## Transient receptor potential cation channel subfamily M member 4 (TRPM4) in Sus scrofa

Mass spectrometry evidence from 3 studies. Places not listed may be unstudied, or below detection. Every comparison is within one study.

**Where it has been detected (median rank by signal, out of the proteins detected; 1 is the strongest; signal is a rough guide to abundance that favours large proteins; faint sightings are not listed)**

* proximal colon  #1600 of 3500 (1 study)
* stomach fundus  #1400 of 2400 (1 study)
* stomach pylorus  #1700 of 3000 (1 study)
* cecum  #1900 of 3500 (1 study)
* pancreatic ductal organoids  #3300 of 8300 (1 study)
* distal colon  #2200 of 3200 (1 study)

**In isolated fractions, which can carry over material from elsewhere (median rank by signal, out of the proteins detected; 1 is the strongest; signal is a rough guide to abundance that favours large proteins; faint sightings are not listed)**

* gastric parietal cells, stimulation-associated vesicles  #590 of 2400 (1 study)